## Saccharomyces cerevisiae YLR326W (Uncharacterized membrane protein YLR326W)

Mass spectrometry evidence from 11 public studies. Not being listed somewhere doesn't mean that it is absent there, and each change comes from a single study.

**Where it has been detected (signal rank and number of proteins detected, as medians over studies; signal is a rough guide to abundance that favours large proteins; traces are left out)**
* cultured cells	rank 1900 of 3500 (7 studies, 1100 to 2500)

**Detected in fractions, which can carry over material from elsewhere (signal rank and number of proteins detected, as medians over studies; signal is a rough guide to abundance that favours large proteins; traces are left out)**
* cultured cells, ER membranes, Rtn1 immunoisolation	rank 360 of 2300 (1 study)
* cultured cells, ER membranes, Elo3 immunoisolation	rank 430 of 2100 (1 study)
* cultured cells, mitochondria	rank 570 of 2800 (1 study)

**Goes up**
* tunicamycin (4 h) vs untreated, in wild-type Saccharomyces cerevisiae cells grown in SCD medium: 1.6x (n=4)
* rpn4 deletion vs wild type, both untreated, in wild-type Saccharomyces cerevisiae cells grown in SCD medium: 1.7x (n=4)
* 2 h glycerol at 37°C vs glucose, wild type, in Saccharomyces cerevisiae BY4741 cells: 1.8x (n=4)

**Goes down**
* desiccated and rehydrated soluble fraction vs total lysate, in clarified lysate of Saccharomyces cerevisiae BY4742 cells from log-phase culture: 2.2x (n=3)

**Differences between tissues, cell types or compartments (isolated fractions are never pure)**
* Elo3-isolated ER membranes vs whole cell lysate, in Saccharomyces cerevisiae cells expressing Elo3 bait grown in SCD complete medium: 10x higher (n=3)
* Rtn1-isolated ER membranes vs whole cell lysate, in Saccharomyces cerevisiae cells expressing Rtn1 bait grown in SCD complete medium: 11x higher (n=3)